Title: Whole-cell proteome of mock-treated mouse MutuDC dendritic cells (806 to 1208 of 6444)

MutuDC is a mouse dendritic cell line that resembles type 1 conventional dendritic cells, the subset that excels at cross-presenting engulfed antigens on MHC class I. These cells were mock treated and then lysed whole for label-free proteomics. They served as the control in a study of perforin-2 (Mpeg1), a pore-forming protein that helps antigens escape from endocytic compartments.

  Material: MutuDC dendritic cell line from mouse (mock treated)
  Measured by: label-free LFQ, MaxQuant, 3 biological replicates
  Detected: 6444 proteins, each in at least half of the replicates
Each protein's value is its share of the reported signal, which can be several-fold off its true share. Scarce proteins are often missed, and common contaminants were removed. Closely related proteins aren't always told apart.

rank	gene	protein_id	protein_name	amount (%)
806	Usp14	Q9JMA1	Ubiquitin carboxyl-terminal hydrolase 14	0.025
807	Eif6	O55135	Eukaryotic translation initiation factor 6	0.025
808	Ube2k	P61087	Ubiquitin-conjugating enzyme E2 K	0.025
809	Gls	D3Z7P3	Glutaminase kidney isoform, mitochondrial	0.025
810	Idh3a	Q9D6R2	Isocitrate dehydrogenase [NAD] subunit alpha, mitochondrial	0.024
811	Unc93b1	Q8VCW4	Protein unc-93 homolog B1	0.024
812	Rtcb	Q99LF4	RNA-splicing ligase RtcB homolog	0.024
813	Ak2	Q9WTP6	Adenylate kinase 2, mitochondrial	0.024
814	Ifi30	Q9ESY9	Gamma-interferon-inducible lysosomal thiol reductase	0.024
815	Ubtf	P25976	Nucleolar transcription factor 1	0.024
816	Psmd12	Q9D8W5	26S proteasome non-ATPase regulatory subunit 12	0.024
817	Snrpa	Q62189	U1 small nuclear ribonucleoprotein A	0.024
818	Psmd4	O35226	26S proteasome non-ATPase regulatory subunit 4	0.024
819	Eml4	Q3UMY5	Echinoderm microtubule-associated protein-like 4	0.024
820	Tap1	P21958	Antigen peptide transporter 1	0.024
821	Pnn	O35691	Pinin	0.024
822	Gatad2a	Q8CHY6	Transcriptional repressor p66 alpha	0.024
823	Ube2i	P63280	SUMO-conjugating enzyme UBC9	0.024
824	Bzw1	Q9CQC6	eIF5-mimic protein 2	0.024
825	Huwe1	Q7TMY8	E3 ubiquitin-protein ligase HUWE1	0.024
826	Hmox1	P14901	Heme oxygenase 1	0.024
827	Nvl	Q9DBY8	Nuclear valosin-containing protein-like	0.024
828	Cyb5b	Q9CQX2	Cytochrome b5 type B	0.024
829	Atp6v1a	P50516	V-type proton ATPase catalytic subunit A	0.024
830	Pfkl	P12382	ATP-dependent 6-phosphofructokinase, liver type	0.024
831	Hk2	O08528	Hexokinase-2	0.023
832	Arcn1	Q5XJY5	Coatomer subunit delta	0.023
833	Idi1	P58044	Isopentenyl-diphosphate Delta-isomerase 1	0.023
834	Impa1	O55023	Inositol monophosphatase 1	0.023
835	Atp1b3	P97370	Sodium/potassium-transporting ATPase subunit beta-3	0.023
836	Eif4e	P63073	Eukaryotic translation initiation factor 4E	0.023
837	Eps15l1	Q60902	Epidermal growth factor receptor substrate 15-like 1	0.023
838	Bin2	D3Z6Q9	Bridging integrator 2	0.023
839	Nup98	Q6PFD9	Nuclear pore complex protein Nup98-Nup96	0.023
840	Sdf2l1	Q9ESP1	Stromal cell-derived factor 2-like protein 1	0.023
841	Plek	Q9JHK5	Pleckstrin	0.023
842	Ehbp1l1	Q99MS7	EH domain-binding protein 1-like protein 1	0.023
843	Nsf	P46460	Vesicle-fusing ATPase	0.023
844	Rps6ka1	P18653	Ribosomal protein S6 kinase alpha-1	0.023
845	Uqcrfs1	Q9CR68	Cytochrome b-c1 complex subunit Rieske, mitochondrial	0.023
846	Nrdc	Q8BHG1	Nardilysin	0.023
847	Srsf4	Q8VE97	Serine/arginine-rich splicing factor 4	0.023
848	Cstb	Q62426	Cystatin-B	0.023
849	Nckap1l	Q8K1X4	Nck-associated protein 1-like	0.023
850	Csrp1	P97315	Cysteine and glycine-rich protein 1	0.023
851	Arl8b	Q9CQW2	ADP-ribosylation factor-like protein 8B	0.023
852	Celf2	Q9Z0H4	CUGBP Elav-like family member 2	0.023
853	Mapk1	P63085	Mitogen-activated protein kinase 1	0.023
854	Hpcal1	P62748	Hippocalcin-like protein 1	0.023
855	Ap2a2	P17427	AP-2 complex subunit alpha-2	0.023
856	Mvd	Q99JF5	Diphosphomevalonate decarboxylase	0.023
857	Stx7	O70439	Syntaxin-7	0.023
858	Scfd1	Q8BRF7	Sec1 family domain-containing protein 1	0.023
859	Capn2	O08529	Calpain-2 catalytic subunit	0.023
860	Tmed9	Q99KF1	Transmembrane emp24 domain-containing protein 9	0.023
861	Son	Q9QX47	Protein SON	0.023
862	Hp1bp3	Q3TEA8	Heterochromatin protein 1-binding protein 3	0.022
863	Adss2	P46664	Adenylosuccinate synthetase isozyme 2	0.022
864	Grb2	Q60631	Growth factor receptor-bound protein 2	0.022
865	Vac14	Q80WQ2	Protein VAC14 homolog	0.022
866	Znf207	Q9JMD0	BUB3-interacting and GLEBS motif-containing protein ZNF207	0.022
867	Msh6	P54276	DNA mismatch repair protein Msh6	0.022
868	Pafah1b1	P63005	Platelet-activating factor acetylhydrolase IB subunit beta	0.022
869	Baz1a	O88379	Bromodomain adjacent to zinc finger domain protein 1A	0.022
870	Arhgef2	Q60875	Rho guanine nucleotide exchange factor 2	0.022
871	Raver1	Q9CW46	Ribonucleoprotein PTB-binding 1	0.022
872	Pdcl3	Q8BVF2	Phosducin-like protein 3	0.022
873	Dctn2	Q99KJ8	Dynactin subunit 2	0.022
874	Srp68	Q8BMA6	Signal recognition particle subunit SRP68	0.022
875	Wars1	P32921	Tryptophan--tRNA ligase, cytoplasmic	0.022
876	Psmb2	Q9R1P3	Proteasome subunit beta type-2	0.022
877	Osbp	Q3B7Z2	Oxysterol-binding protein 1	0.022
878	Elmo1	Q8BPU7	Engulfment and cell motility protein 1	0.022
879	Psme3	P61290	Proteasome activator complex subunit 3	0.022
880	Rps24	P62849	Small ribosomal subunit protein eS24	0.022
881	Ipo7	Q9EPL8	Importin-7	0.022
882	P4ha1	Q60715	Prolyl 4-hydroxylase subunit alpha-1	0.022
883	Eloc	P83940	Elongin-C	0.022
884	Atp5mg	Q9CPQ8	ATP synthase F(0) complex subunit g, mitochondrial	0.022
885	Mtdh	Q80WJ7	Protein LYRIC	0.022
886	Ctnnd1	P30999	Catenin delta-1	0.022
887	Pds5b	Q4VA53	Sister chromatid cohesion protein PDS5 homolog B	0.022
888	Psmb9	P28076	Proteasome subunit beta type-9	0.022
889	Pfas	Q5SUR0	Phosphoribosylformylglycinamidine synthase	0.022
890	Actl6a	Q9Z2N8	Actin-like protein 6A	0.022
891	Sec61a1	P61620	Protein transport protein Sec61 subunit alpha isoform 1	0.022
892	Cops4	O88544	COP9 signalosome complex subunit 4	0.022
893	Uhrf1	Q8VDF2	E3 ubiquitin-protein ligase UHRF1	0.021
894	Dync1i2	O88487	Cytoplasmic dynein 1 intermediate chain 2	0.021
895	Cfdp1	O88271	Craniofacial development protein 1	0.021
896	Rac2	Q05144	Ras-related C3 botulinum toxin substrate 2	0.021
897	Pitpnb	P53811	Phosphatidylinositol transfer protein beta isoform	0.021
898	Supt6h	Q62383	Transcription elongation factor SPT6	0.021
899	Rab2a	P53994	Ras-related protein Rab-2A	0.021
900	Supt5h	O55201	Transcription elongation factor SPT5	0.021
901	Dock8	Q8C147	Dedicator of cytokinesis protein 8	0.021
902	Vps26a	P40336	Vacuolar protein sorting-associated protein 26A	0.021
903	Tmsb10	Q6ZWY8	Thymosin beta-10	0.021
904	Myo1g	Q5SUA5	Unconventional myosin-Ig	0.021
905	Csnk2a1	Q60737	Casein kinase II subunit alpha	0.021
906	Tubb2b	Q9CWF2	Tubulin beta-2B chain	0.021
907	Capns1	O88456	Calpain small subunit 1	0.021
908	Stoml2	Q99JB2	Stomatin-like protein 2, mitochondrial	0.021
909	H2-Eb1	P04230	H-2 class II histocompatibility antigen, E-B beta chain	0.021
910	Rab32	Q9CZE3	Ras-related protein Rab-32	0.021
911	Hip1	Q8VD75	Huntingtin-interacting protein 1	0.021
912	Lpxn	Q99N69	Leupaxin	0.021
913	Ubqln1	Q8R317	Ubiquilin-1	0.021
914	Kpna4	O35343	Importin subunit alpha-3	0.021
915	Nfatc2	Q60591	Nuclear factor of activated T-cells, cytoplasmic 2	0.021
916	Abcf1	Q6P542	ATP-binding cassette sub-family F member 1	0.021
917	Dkc1	Q9ESX5	H/ACA ribonucleoprotein complex subunit DKC1	0.021
918	Sympk	Q80X82	Symplekin	0.021
919	Ddost	O54734	Dolichyl-diphosphooligosaccharide--protein glycosyltransferase 48 kDa subunit	0.021
920	Prpf6	Q91YR7	Pre-mRNA-processing factor 6	0.021
921	Cpne2	P59108	Copine-2	0.021
922	Nup214	Q80U93	Nuclear pore complex protein Nup214	0.021
923	Cyp51a1	Q8K0C4	Lanosterol 14-alpha demethylase	0.021
924	Psmd7	P26516	26S proteasome non-ATPase regulatory subunit 7	0.021
925	Ide	Q9JHR7	Insulin-degrading enzyme	0.02
926	Txnrd1	Q9JMH6	Thioredoxin reductase 1, cytoplasmic	0.02
927	Parp1	P11103	Poly [ADP-ribose] polymerase 1	0.02
928	Tomm34	Q9CYG7	Mitochondrial import receptor subunit TOM34	0.02
929	Aifm1	Q9Z0X1	Apoptosis-inducing factor 1, mitochondrial	0.02
930	Ap3b1	Q9Z1T1	AP-3 complex subunit beta-1	0.02
931	Hnrnpul1	Q8VDM6	Heterogeneous nuclear ribonucleoprotein U-like protein 1	0.02
932	Ythdf2	Q91YT7	YTH domain-containing family protein 2	0.02
933	Pdcd11	Q6NS46	Protein RRP5 homolog	0.02
934	Rpl36	P47964	Large ribosomal subunit protein eL36	0.02
935	Hmgn5	Q9JL35	High mobility group nucleosome-binding domain-containing protein 5	0.02
936	Ptbp3	Q8BHD7	Polypyrimidine tract-binding protein 3	0.02
937	Ilf3	Q9Z1X4	Interleukin enhancer-binding factor 3	0.02
938	Plin3	Q9DBG5	Perilipin-3	0.02
939	Napsa	O09043	Napsin-A	0.02
940	Fkbp2	P45878	Peptidyl-prolyl cis-trans isomerase FKBP2	0.02
941	Ostf1	Q62422	Osteoclast-stimulating factor 1	0.02
942	Snrpf	P62307	Small nuclear ribonucleoprotein F	0.02
943	Eps8	Q08509	Epidermal growth factor receptor kinase substrate 8	0.02
944	Nup50	Q9JIH2	Nuclear pore complex protein Nup50	0.02
945	Dnm2	P39054	Dynamin-2	0.02
946	Ndufs1	Q91VD9	NADH-ubiquinone oxidoreductase 75 kDa subunit, mitochondrial	0.02
947	Trap1	Q9CQN1	Heat shock protein 75 kDa, mitochondrial	0.02
948	Ttll12	Q3UDE2	Tubulin--tyrosine ligase-like protein 12	0.02
949	Marcksl1	P28667	MARCKS-related protein	0.02
950	Iqgap2	Q3UQ44	Ras GTPase-activating-like protein IQGAP2	0.02
951	Cope	O89079	Coatomer subunit epsilon	0.02
952	Cyfip1	Q7TMB8	Cytoplasmic FMR1-interacting protein 1	0.02
953	Dync1li1	Q8R1Q8	Cytoplasmic dynein 1 light intermediate chain 1	0.02
954	Ubr5	Q80TP3	E3 ubiquitin-protein ligase UBR5	0.02
955	Cdv3	Q4VAA2	Protein CDV3	0.02
956	Dynll1	P63168	Dynein light chain 1, cytoplasmic	0.02
957	Nop2	Q922K7	28S rRNA (cytosine-C(5))-methyltransferase	0.02
958	Trip12	G5E870	E3 ubiquitin-protein ligase TRIP12	0.02
959	Ogfr	Q99PG2	Opioid growth factor receptor	0.02
960	Mtch2	Q791V5	Mitochondrial carrier homolog 2	0.02
961	Sf3a3	Q9D554	Splicing factor 3A subunit 3	0.019
962	Rnf213	E9Q555	E3 ubiquitin-protein ligase RNF213	0.019
963	Pdap1	Q3UHX2	28 kDa heat- and acid-stable phosphoprotein	0.019
964	Epb41l2	O70318	Band 4.1-like protein 2	0.019
965	Nfkb1	P25799	Nuclear factor NF-kappa-B p105 subunit	0.019
966	Por	P37040	NADPH--cytochrome P450 reductase	0.019
967	Mia3	Q8BI84	Transport and Golgi organization protein 1 homolog	0.019
968	Dazap1	Q9JII5	DAZ-associated protein 1	0.019
969	Dnajb1	Q9QYJ3	DnaJ homolog subfamily B member 1	0.019
970	Hspa14	Q99M31	Heat shock 70 kDa protein 14	0.019
971	Sfxn1	Q99JR1	Sideroflexin-1	0.019
972	Sec22b	O08547	Vesicle-trafficking protein SEC22b	0.019
973	Dnajc7	Q9QYI3	DnaJ homolog subfamily C member 7	0.019
974	Ube2v1	Q9CZY3	Ubiquitin-conjugating enzyme E2 variant 1	0.019
975	Smarcc2	Q6PDG5	SWI/SNF complex subunit SMARCC2	0.019
976	Sh3bgrl	Q9JJU8	Adapter Sh3bgrl	0.019
977	Cpsf6	Q6NVF9	Cleavage and polyadenylation specificity factor subunit 6	0.019
978	Vps4b	P46467	Vacuolar protein sorting-associated protein 4B	0.019
979	Larp7	Q05CL8	La-related protein 7	0.019
980	Hexb	P20060	Beta-hexosaminidase subunit beta	0.019
981	Pitpna	P53810	Phosphatidylinositol transfer protein alpha isoform	0.019
982	Irf5	P56477	Interferon regulatory factor 5	0.019
983	Itpr1	P11881	Inositol 1,4,5-trisphosphate-gated calcium channel ITPR1	0.019
984	Polr2b	Q8CFI7	DNA-directed RNA polymerase II subunit RPB2	0.019
985	Sgpl1	Q8R0X7	Sphingosine-1-phosphate lyase 1	0.019
986	Fkbp1a	P26883	Peptidyl-prolyl cis-trans isomerase FKBP1A	0.018
987	Rps15	P62843	Small ribosomal subunit protein uS19	0.018
988	Creld2	Q9CYA0	Protein disulfide isomerase Creld2	0.018
989	Igf2r	Q07113	Cation-independent mannose-6-phosphate receptor	0.018
990	Ddx42	Q810A7	ATP-dependent RNA helicase DDX42	0.018
991	Elob	P62869	Elongin-B	0.018
992	Cpsf3	Q9QXK7	Cleavage and polyadenylation specificity factor subunit 3	0.018
993	Rgs10	Q9CQE5	Regulator of G-protein signaling 10	0.018
994	Nomo1	Q6GQT9	BOS complex subunit NOMO1	0.018
995	Ankfy1	Q810B6	Rabankyrin-5	0.018
996	Rfc3	Q8R323	Replication factor C subunit 3	0.018
997	Safb2	Q80YR5	Scaffold attachment factor B2	0.018
998	Gtpbp4	Q99ME9	GTP-binding protein 4	0.018
999	Uchl3/Uchl4	Q9JKB1	Ubiquitin carboxyl-terminal hydrolase isozyme L3	0.018
1000	Top2b	Q64511	DNA topoisomerase 2-beta	0.018
1001	Ctsc	P97821	Dipeptidyl peptidase 1	0.018
1002	Myg1	Q9JK81	MYG1 exonuclease	0.018
1003	Ola1	Q9CZ30	Obg-like ATPase 1	0.018
1004	Calu	O35887	Calumenin	0.018
1005	Jpt1	P97825	Jupiter microtubule associated homolog 1	0.018
1006	Tpd52l2	Q9CYZ2	Tumor protein D54	0.018
1007	Ncf1	Q09014	Neutrophil cytosol factor 1	0.018
1008	Psmb7	P70195	Proteasome subunit beta type-7	0.018
1009	Mbnl1	Q9JKP5	Muscleblind-like protein 1	0.018
1010	Rcc1	Q8VE37	Regulator of chromosome condensation	0.018
1011	Sod2	P09671	Superoxide dismutase [Mn], mitochondrial	0.018
1012	Hexa	P29416	Beta-hexosaminidase subunit alpha	0.018
1013	Nnt	Q61941	NAD(P) transhydrogenase, mitochondrial	0.018
1014	Sart3	Q9JLI8	Spliceosome associated factor 3, U4/U6 recycling protein	0.018
1015	Hars2	Q99KK9	Histidine--tRNA ligase, mitochondrial	0.018
1016	Snx6	Q6P8X1	Sorting nexin-6	0.018
1017	Ncaph	Q8C156	Condensin complex subunit 2	0.018
1018	Plec	Q9QXS1	Plectin	0.018
1019	Septin6	Q9R1T4	Septin-6	0.018
1020	Ctcf	Q61164	Transcriptional repressor CTCF	0.018
1021	Sdhb	Q9CQA3	Succinate dehydrogenase [ubiquinone] iron-sulfur subunit, mitochondrial	0.018
1022	Fxr1	Q61584	RNA-binding protein FXR1	0.018
1023	Mtco2	P00405	Cytochrome c oxidase subunit 2	0.018
1024	Clip1	Q922J3	CAP-Gly domain-containing linker protein 1	0.018
1025	Ybx3	Q9JKB3	Y-box-binding protein 3	0.018
1026	Ppp1r18	Q8BQ30	Phostensin	0.018
1027	Rela	Q04207	Transcription factor p65	0.018
1028	Usp7	Q6A4J8	Ubiquitin carboxyl-terminal hydrolase 7	0.018
1029	Tcerg1	Q8CGF7	Transcription elongation regulator 1	0.018
1030	Atg3	Q9CPX6	Ubiquitin-like-conjugating enzyme ATG3	0.018
1031	Pgm1	Q9D0F9	Phosphoglucomutase-1	0.018
1032	Rtn3	Q9ES97	Reticulon-3	0.017
1033	Atad2	Q8CDM1	ATPase family AAA domain-containing protein 2	0.017
1034	Thoc2	B1AZI6	THO complex subunit 2	0.017
1035	Prpf3	Q922U1	U4/U6 small nuclear ribonucleoprotein Prp3	0.017
1036	Fkbp3	Q62446	Peptidyl-prolyl cis-trans isomerase FKBP3	0.017
1037	Poldip3	Q8BG81	Polymerase delta-interacting protein 3	0.017
1038	Snx1	Q9WV80	Sorting nexin-1	0.017
1039	Smu1	Q3UKJ7	WD40 repeat-containing protein SMU1	0.017
1040	Lrba	Q9ESE1	Lipopolysaccharide-responsive and beige-like anchor protein	0.017
1041	Prkar1a	Q9DBC7	cAMP-dependent protein kinase type I-alpha regulatory subunit	0.017
1042	Cops3	O88543	COP9 signalosome complex subunit 3	0.017
1043	Sec23b	Q9D662	Protein transport protein Sec23B	0.017
1044	Fabp5	Q05816	Fatty acid-binding protein 5	0.017
1045	Casp6	O08738	Caspase-6	0.017
1046	Dnpep	Q9Z2W0	Aspartyl aminopeptidase	0.017
1047	Arhgef7	Q9ES28	Rho guanine nucleotide exchange factor 7	0.017
1048	Ap3d1	O54774	AP-3 complex subunit delta-1	0.017
1049	Arhgap18	Q8K0Q5	Rho GTPase-activating protein 18	0.017
1050	Picalm	Q7M6Y3	Phosphatidylinositol-binding clathrin assembly protein	0.017
1051	Irf2bp2	E9Q1P8	Interferon regulatory factor 2-binding protein 2	0.017
1052	Chchd3	Q9CRB9	MICOS complex subunit Mic19	0.017
1053	Snx9	Q91VH2	Sorting nexin-9	0.017
1054	Ddx39b	Q9Z1N5	Spliceosome RNA helicase Ddx39b	0.017
1055	Gtf2i	Q9ESZ8	General transcription factor II-I	0.017
1056	Dnajc8	Q6NZB0	DnaJ homolog subfamily C member 8	0.017
1057	Msh2	P43247	DNA mismatch repair protein Msh2	0.017
1058	Rpl38	Q9JJI8	Large ribosomal subunit protein eL38	0.017
1059	Gfpt1	P47856	Glutamine--fructose-6-phosphate aminotransferase [isomerizing] 1	0.017
1060	Rbpj	P31266	Recombining binding protein suppressor of hairless	0.017
1061	Efl1	Q8C0D5	Elongation factor-like GTPase 1	0.017
1062	Gmip	Q6PGG2	GEM-interacting protein	0.017
1063	Pspc1	Q8R326	Paraspeckle component 1	0.017
1064	Sun2	Q8BJS4	SUN domain-containing protein 2	0.017
1065	Pola1	P33609	DNA polymerase alpha catalytic subunit	0.017
1066	Unc119b	Q8C4B4	Protein unc-119 homolog B	0.017
1067	Dhfr	P00375	Dihydrofolate reductase	0.017
1068	Hspbp1	Q99P31	Hsp70-binding protein 1	0.017
1069	Timm44	O35857	Mitochondrial import inner membrane translocase subunit TIM44	0.017
1070	Papola	Q61183	Poly(A) polymerase alpha	0.017
1071	Macf1	Q9QXZ0	Microtubule-actin cross-linking factor 1, isoforms 1/2/3/4	0.017
1072	Birc6	O88738	Dual E2 ubiquitin-conjugating enzyme/E3 ubiquitin-protein ligase BIRC6	0.017
1073	Arhgef1	Q61210	Rho guanine nucleotide exchange factor 1	0.017
1074	Xrn2	Q9DBR1	5'-3' exoribonuclease 2	0.017
1075	Pycr2	Q922Q4	Pyrroline-5-carboxylate reductase 2	0.017
1076	Hnrnpdl	Q9Z130	Heterogeneous nuclear ribonucleoprotein D-like	0.016
1077	Psmd14	O35593	26S proteasome non-ATPase regulatory subunit 14	0.016
1078	Swap70	Q6A028	Switch-associated protein 70	0.016
1079	Atp5me	Q06185	ATP synthase F(0) complex subunit e, mitochondrial	0.016
1080	Ciapin1	Q8WTY4	Anamorsin	0.016
1081	Ccdc50	Q810U5	Coiled-coil domain-containing protein 50	0.016
1082	Sec13	Q9D1M0	Protein SEC13 homolog	0.016
1083	Eps15	P42567	Epidermal growth factor receptor substrate 15	0.016
1084	Timm13	P62075	Mitochondrial import inner membrane translocase subunit Tim13	0.016
1085	Larp1	Q6ZQ58	La-related protein 1	0.016
1086	Grpel1	Q99LP6	GrpE protein homolog 1, mitochondrial	0.016
1087	Anxa4	P97429	Annexin A4	0.016
1088	Ifi205a	Q8CGE8	Interferon-activable protein 205-A	0.016
1089	Snx3	O70492	Sorting nexin-3	0.016
1090	Setd3	Q91WC0	Actin-histidine N-methyltransferase	0.016
1091	Atp5pf	P97450	ATP synthase peripheral stalk subunit F6, mitochondrial	0.016
1092	Vcpip1	Q8CDG3	Deubiquitinating protein VCPIP1	0.016
1093	Dock11	A2AF47	Dedicator of cytokinesis protein 11	0.016
1094	Srsf6	Q3TWW8	Serine/arginine-rich splicing factor 6	0.016
1095	Klc1	O88447	Kinesin light chain 1	0.016
1096	Chordc1	Q9D1P4	Cysteine and histidine-rich domain-containing protein 1	0.016
1097	Cd2ap	Q9JLQ0	CD2-associated protein	0.016
1098	Zc3h18	Q0P678	Zinc finger CCCH domain-containing protein 18	0.016
1099	Zc3hav1	Q3UPF5	Zinc finger CCCH-type antiviral protein 1	0.016
1100	Srm	Q64674	Spermidine synthase	0.016
1101	Slc7a5	Q9Z127	Large neutral amino acids transporter small subunit 1	0.016
1102	Cbfb	Q08024	Core-binding factor subunit beta	0.016
1103	Csnk2b	P67871	Casein kinase II subunit beta	0.016
1104	Cfp	P11680	Properdin	0.016
1105	Aip	O08915	AH receptor-interacting protein	0.016
1106	Heatr3	Q8BQM4	HEAT repeat-containing protein 3	0.016
1107	Snrpb/Snrpn	P27048	Small nuclear ribonucleoprotein-associated protein B	0.016
1108	Cpne3	Q8BT60	Copine-3	0.016
1109	Ccar1	Q8CH18	Cell division cycle and apoptosis regulator protein 1	0.016
1110	Sucla2	Q9Z2I9	Succinate--CoA ligase [ADP-forming] subunit beta, mitochondrial	0.016
1111	Syne2	Q6ZWQ0	Nesprin-2	0.016
1112	Timm50	Q9D880	Mitochondrial import inner membrane translocase subunit TIM50	0.016
1113	Csk	P41241	Tyrosine-protein kinase CSK	0.016
1114	Stt3a	P46978	Dolichyl-diphosphooligosaccharide--protein glycosyltransferase subunit STT3A	0.016
1115	Lsm5	P62322	U6 snRNA-associated Sm-like protein LSm5	0.016
1116	Rpa3	Q9CQ71	Replication protein A 14 kDa subunit	0.016
1117	Mthfd2	P18155	Bifunctional methylenetetrahydrofolate dehydrogenase/cyclohydrolase, mitochondrial	0.016
1118	Jpt2	Q6PGH2	Jupiter microtubule associated homolog 2	0.016
1119	Reep5	Q60870	Receptor expression-enhancing protein 5	0.016
1120	Lima1	Q9ERG0	LIM domain and actin-binding protein 1	0.016
1121	RTRAF	Q9CQE8	RNA transcription, translation and transport factor protein	0.016
1122	Dhrs1	Q99L04	Dehydrogenase/reductase SDR family member 1	0.016
1123	Cops2	P61202	COP9 signalosome complex subunit 2	0.016
1124	Vps29	Q9QZ88	Vacuolar protein sorting-associated protein 29	0.016
1125	Sqstm1	Q64337	Sequestosome-1	0.016
1126	Ssr4	Q62186	Translocon-associated protein subunit delta	0.016
1127	Dis3	Q9CSH3	Exosome complex exonuclease RRP44	0.015
1128	Nub1	P54729	NEDD8 ultimate buster 1	0.015
1129	Gsto1	O09131	Glutathione S-transferase omega-1	0.015
1130	Magohb/Magoh	Q9CQL1	Protein mago nashi homolog 2	0.015
1131	Acox3	Q9EPL9	Peroxisomal acyl-coenzyme A oxidase 3	0.015
1132	Cast	P51125	Calpastatin	0.015
1133	Ube2m	P61082	NEDD8-conjugating enzyme Ubc12	0.015
1134	Ebna1bp2	Q9D903	Probable rRNA-processing protein EBP2	0.015
1135	U2surp	Q6NV83	U2 snRNP-associated SURP motif-containing protein	0.015
1136	Npepps	Q11011	Puromycin-sensitive aminopeptidase	0.015
1137	Far1	Q922J9	Fatty acyl-CoA reductase 1	0.015
1138	Ppp4r3a	Q6P2K6	Serine/threonine-protein phosphatase 4 regulatory subunit 3A	0.015
1139	Lamp2	P17047	Lysosome-associated membrane glycoprotein 2	0.015
1140	Sf3b5	Q923D4	Splicing factor 3B subunit 5	0.015
1141	Tomm22	Q9CPQ3	Mitochondrial import receptor subunit TOM22 homolog	0.015
1142	Sar1b	Q9CQC9	Small COPII coat GTPase SAR1B	0.015
1143	Nxf1	Q99JX7	Nuclear RNA export factor 1	0.015
1144	Morc3	F7BJB9	MORC family CW-type zinc finger protein 3	0.015
1145	Cul3	Q9JLV5	Cullin-3	0.015
1146	Ctsz	Q9WUU7	Cathepsin Z	0.015
1147	Bud31	Q6PGH1	Protein BUD31 homolog	0.015
1148	Abracl	Q4KML4	Costars family protein ABRACL	0.015
1149	C1qbp	O35658	Complement component 1 Q subcomponent-binding protein, mitochondrial	0.015
1150	Myo1c	Q9WTI7	Unconventional myosin-Ic	0.015
1151	Ssr1	Q9CY50	Translocon-associated protein subunit alpha	0.015
1152	Rad21	Q61550	Double-strand-break repair protein rad21 homolog	0.015
1153	Bag6	Q9Z1R2	Large proline-rich protein BAG6	0.015
1154	Icam1	P13597	Intercellular adhesion molecule 1	0.015
1155	Cul2	Q9D4H8	Cullin-2	0.015
1156	Fgd2	Q8BY35	FYVE, RhoGEF and PH domain-containing protein 2	0.015
1157	Acsl4	Q9QUJ7	Long-chain-fatty-acid--CoA ligase 4	0.015
1158	Mthfd1l	Q3V3R1	Monofunctional C1-tetrahydrofolate synthase, mitochondrial	0.015
1159	Psmd8	Q9CX56	26S proteasome non-ATPase regulatory subunit 8	0.015
1160	Pxn	Q8VI36	Paxillin	0.015
1161	Apobec3	Q99J72	DNA dC->dU-editing enzyme APOBEC-3	0.015
1162	Prps1	Q9D7G0	Ribose-phosphate pyrophosphokinase 1	0.015
1163	Aif1	O70200	Allograft inflammatory factor 1	0.015
1164	Cox6b1	P56391	Cytochrome c oxidase subunit 6B1	0.015
1165	Iars2	Q8BIJ6	Isoleucine--tRNA ligase, mitochondrial	0.015
1166	Cd48	P18181	CD48 antigen	0.015
1167	Slc25a10	Q9QZD8	Mitochondrial dicarboxylate carrier	0.015
1168	Usp10	P52479	Ubiquitin carboxyl-terminal hydrolase 10	0.015
1169	Itsn2	Q9Z0R6	Intersectin-2	0.015
1170	Il1r2	P27931	Interleukin-1 receptor type 2	0.015
1171	Bri3bp	Q8BXV2	BRI3-binding protein	0.015
1172	Lsm2	O35900	U6 snRNA-associated Sm-like protein LSm2	0.015
1173	Mical1	Q8VDP3	[F-actin]-monooxygenase MICAL1	0.015
1174	Pafah1b3	Q61205	Platelet-activating factor acetylhydrolase IB subunit alpha1	0.015
1175	Metap1	Q8BP48	Methionine aminopeptidase 1	0.015
1176	Ccdc124	Q9D8X2	Coiled-coil domain-containing protein 124	0.015
1177	Ppp3ca	P63328	Protein phosphatase 3 catalytic subunit alpha	0.015
1178	Hat1	Q8BY71	Histone acetyltransferase type B catalytic subunit	0.015
1179	Cars1	Q9ER72	Cysteine--tRNA ligase, cytoplasmic	0.015
1180	Ewsr1	Q61545	RNA-binding protein EWS	0.015
1181	Cstf2	Q8BIQ5	Cleavage stimulation factor subunit 2	0.015
1182	Mia2	Q91ZV0	Melanoma inhibitory activity protein 2	0.015
1183	Lyn	P25911	Tyrosine-protein kinase Lyn	0.015
1184	Slc25a12	Q8BH59	Electrogenic aspartate/glutamate antiporter SLC25A12, mitochondrial	0.015
1185	Dnajc2	P54103	DnaJ homolog subfamily C member 2	0.015
1186	Psmb3	Q9R1P1	Proteasome subunit beta type-3	0.015
1187	Usp4	P35123	Ubiquitin carboxyl-terminal hydrolase 4	0.015
1188	Plrg1	Q922V4	Pleiotropic regulator 1	0.015
1189	Map1s	Q8C052	Microtubule-associated protein 1S	0.015
1190	Sub1	P11031	Activated RNA polymerase II transcriptional coactivator p15	0.015
1191	Rdx	P26043	Radixin	0.015
1192	Agfg1	Q8K2K6	Arf-GAP domain and FG repeat-containing protein 1	0.015
1193	Psmd5	Q8BJY1	26S proteasome non-ATPase regulatory subunit 5	0.015
1194	Larp4	Q8BWW4	La-related protein 4	0.015
1195	Cbl	P22682	E3 ubiquitin-protein ligase CBL	0.015
1196	Cul1	Q9WTX6	Cullin-1	0.015
1197	Snrpc	Q62241	U1 small nuclear ribonucleoprotein C	0.014
1198	Nfkb2	Q9WTK5	Nuclear factor NF-kappa-B p100 subunit	0.014
1199	Pitrm1	Q8K411	Presequence protease, mitochondrial	0.014
1200	Clint1	Q99KN9	Clathrin interactor 1	0.014
1201	Mmp9	P41245	Matrix metalloproteinase-9	0.014
1202	Cpsf7	Q8BTV2	Cleavage and polyadenylation specificity factor subunit 7	0.014
1203	Ahctf1	Q8CJF7	Protein ELYS	0.014
1204	Wdhd1	P59328	WD repeat and HMG-box DNA-binding protein 1	0.014
1205	Edf1	Q9JMG1	Endothelial differentiation-related factor 1	0.014
1206	Gps1	Q99LD4	COP9 signalosome complex subunit 1	0.014
1207	Gltp	Q9JL62	Glycolipid transfer protein	0.014
1208	Txndc17	Q9CQM5	Thioredoxin domain-containing protein 17	0.014